Homo sapiens FAIM2 Protein lifeguard 2

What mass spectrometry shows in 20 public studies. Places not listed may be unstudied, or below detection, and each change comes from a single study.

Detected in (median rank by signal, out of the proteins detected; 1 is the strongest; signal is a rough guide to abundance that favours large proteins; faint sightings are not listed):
temporal cortex: no. 1500 of 4800 (2 studies, 1400 to 1500)
dorsolateral prefrontal cortex: no. 1200 of 2800 (1 study)
cerebral cortex: no. 1900 of 5600 (3 studies, 1500 to 2700)
SK-N-BE(2)-C cells: no. 1900 of 4700 (1 study)
hippocampus: no. 1600 of 3000 (2 studies, 1200 to 1900)
prefrontal cortex: no. 3400 of 8500 (1 study)
premotor cortex: no. 2300 of 3700 (1 study)
white matter: no. 3600 of 6900 (1 study)
frontal cortex: no. 2800 of 4100 (3 studies, 2100 to 4500)
NB1 cells: no. 3800 of 6700 (1 study)
iPSC-derived midbrain dopaminergic neurons: no. 4600 of 6800 (2 studies, 4300 to 4900)

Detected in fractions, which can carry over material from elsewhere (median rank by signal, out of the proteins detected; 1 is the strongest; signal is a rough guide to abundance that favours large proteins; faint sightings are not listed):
NB-EBC1 cells, plasma membrane: no. 470 of 5000 (1 study)
NGP cells, plasma membrane: no. 680 of 5500 (1 study)
brain white matter, myelin: no. 840 of 4600 (1 study)
NBL-S cells, plasma membrane: no. 930 of 4800 (1 study)
neuroblastoma xenograft, plasma membrane: no. 1000 of 4300 (1 study)
NLF cells, plasma membrane: no. 1000 of 4300 (1 study)
SK-N-BE(2)-C cells, plasma membrane: no. 1200 of 4900 (1 study)

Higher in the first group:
frontal cortex tissue homogenates from human donors | Alzheimer's disease (Braak 4-6) vs non-demented controls (Braak 0-3) | 1.7-fold (n=30)
human hiPSC-derived Ngn2-induced neurons vs human hiPSCs | Ngn2-induced neurons (18 days) vs hiPSCs | 6.7-fold (n=2)

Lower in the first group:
human NB1 neuroblastoma cells | ALKAL2 (24 h) vs untreated | 1.5-fold (n=2)
laser-microdissected grey matter of temporal cortex from human post-mortem brain | semantic dementia vs non-demented controls | 1.5-fold (n=22)

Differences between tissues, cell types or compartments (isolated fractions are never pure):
cortical brain tissue of healthy adult humans | isolated cerebral vessels vs bulk cortical tissue | 7.6-fold lower (n=4)